## smrA, Probable DNA endonuclease SmrA, Escherichia coli

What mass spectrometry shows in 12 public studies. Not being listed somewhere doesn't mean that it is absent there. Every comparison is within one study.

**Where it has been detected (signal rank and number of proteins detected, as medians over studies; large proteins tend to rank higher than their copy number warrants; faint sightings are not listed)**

- cultured cells: no. 1400 of 2500 (7 studies, 1200 to 1800)
- cultured cells (Escherichia coli with Escherichia virus T7): no. 1500 of 2700 (1 study)

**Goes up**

- editing-deficient IleRS vs wild-type IleRS, both with clpB deletion and norvaline added — Escherichia coli K-12 cells — 1.7-fold (n=4)
- norvaline added vs no addition, editing-deficient IleRS with clpB deletion — Escherichia coli K-12 cells — 1.7-fold (n=4)
- nitroxoline-resistant mutant M1 vs wild type — Escherichia coli ATCC 25922 grown to early stationary phase in Mueller-Hinton broth — 1.6-fold (n=4)
- nitroxoline-resistant mutant M7 vs wild type — Escherichia coli ATCC 25922 grown to early stationary phase in Mueller-Hinton broth — 1.6-fold (n=4)
- nitroxoline-resistant mutant M10 vs wild type — Escherichia coli ATCC 25922 grown to early stationary phase in Mueller-Hinton broth — 3-fold (n=4)

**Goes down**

- valine added vs no addition, editing-deficient IleRS — Escherichia coli K-12 cells — quantified only in ed blank (n=4)
- 90 min outgrowth vs stationary phase (0 min) — Escherichia coli K-12 cells growing in LB — 4.8-fold (n=2)
- early stationary phase vs exponential phase — Escherichia coli K-12 DH5α cells grown in M9LB medium — 1.5-fold (n=3)
- 5x rnpA49 amplification vs rnpA49 parent, both at 40 C — Escherichia coli K-12 MG1655 cultures — 1.7-fold (n=2)